FAM83C Protein FAM83C in Homo sapiens

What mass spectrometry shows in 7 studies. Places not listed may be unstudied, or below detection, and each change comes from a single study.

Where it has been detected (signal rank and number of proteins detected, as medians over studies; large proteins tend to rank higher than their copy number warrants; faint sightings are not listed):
• dermis  no. 790 of 2500 (2 studies, 140 to 1400)
• epidermis of skin equivalent  no. 1300 of 3700 (1 study)
• VM-Cub-1 cells  no. 1000 of 2400 (1 study)
• skin  no. 2000 of 5200 (1 study)
• head and neck squamous cell carcinoma tumor  no. 2800 of 9200 (1 study)
• skin organoid epidermis  no. 2900 of 7100 (1 study)